Title: C4B63_54g30 (40S ribosomal protein S3A), Trypanosoma cruzi [C4B63_54g30-t42_1-p1]

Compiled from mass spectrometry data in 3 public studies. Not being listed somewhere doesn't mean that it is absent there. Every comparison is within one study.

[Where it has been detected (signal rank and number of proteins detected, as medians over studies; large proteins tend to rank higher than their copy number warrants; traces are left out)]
- trypomastigotes  #61 of 2300 (1 study)

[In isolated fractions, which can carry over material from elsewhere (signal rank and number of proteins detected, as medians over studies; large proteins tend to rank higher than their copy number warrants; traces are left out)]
- cultured cells, soluble fraction  #160 of 2000 (1 study)

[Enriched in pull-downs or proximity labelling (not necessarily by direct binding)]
- eIF4E3-GFP pull-down vs GFP alone, nutritional stress — tag pull-downs from Trypanosoma cruzi Dm28c epimastigotes expressing GFP-tagged proteins — 3.4-fold (n=3)